Title: Macaca mulatta ADP/ATP translocase (SLC25A6) [H9EM10]

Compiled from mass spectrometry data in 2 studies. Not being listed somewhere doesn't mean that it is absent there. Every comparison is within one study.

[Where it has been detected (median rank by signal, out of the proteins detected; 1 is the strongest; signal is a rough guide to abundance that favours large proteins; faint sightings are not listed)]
  primary visual cortex  no. 40 of 1200 (1 study)
  adrenal gland  no. 150 of 7100 (1 study)
  frontal pole  no. 140 of 6000 (1 study)
  supramarginal gyrus  no. 160 of 6200 (1 study)
  entorhinal cortex  no. 76 of 1300 (1 study)
  hippocampus  no. 160 of 5800 (1 study)
  dorsolateral prefrontal cortex  no. 72 of 1100 (1 study)
  superior temporal gyrus  no. 240 of 6000 (1 study)
  thymus  no. 260 of 6800 (1 study)
  kidney  no. 260 of 5900 (1 study)
  pancreas  no. 250 of 5300 (1 study)
  pituitary gland  no. 340 of 7200 (1 study)
  fallopian tube  no. 330 of 6400 (1 study)
  lung  no. 330 of 6200 (1 study)
  hypothalamus  no. 350 of 6100 (1 study)
  cecum  no. 380 of 6500 (1 study)
  thyroid gland  no. 390 of 5000 (1 study)
  femoral artery  no. 340 of 3500 (1 study)
  carotid artery  no. 390 of 4500 (1 study)
  stomach  no. 490 of 6600 (1 study)
  aortic arch  no. 430 of 4800 (1 study)
  femoral vein  no. 380 of 3300 (1 study)
  ovary  no. 500 of 4400 (1 study)
  skeletal muscle  no. 360 of 2000 (1 study)
  heart  no. 500 of 3300 (1 study)
  ileocecum  no. 660 of 5300 (1 study)
  spleen  no. 750 of 6400 (1 study)
  skin of back  no. 680 of 5300 (1 study)
  duodenum  no. 960 of 5900 (1 study)
  uterus  no. 920 of 4800 (1 study)
  facial skin  no. 980 of 3400 (1 study)
  liver  no. 1500 of 4900 (1 study)